== CTDSPL2 (CTD small phosphatase like 2), Chlorocebus sabaeus [A0A0D9RB48] ==

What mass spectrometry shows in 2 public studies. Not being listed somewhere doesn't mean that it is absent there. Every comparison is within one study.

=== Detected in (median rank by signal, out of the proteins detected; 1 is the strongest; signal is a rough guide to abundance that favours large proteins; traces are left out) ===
• COS-7 cells  no. 1600 of 7900 (1 study)
• Vero E6 cells  no. 3400 of 6100 (1 study)
• Vero E6 cells (Chlorocebus sabaeus with Severe acute respiratory syndrome coronavirus 2)  no. 3800 of 6100 (1 study)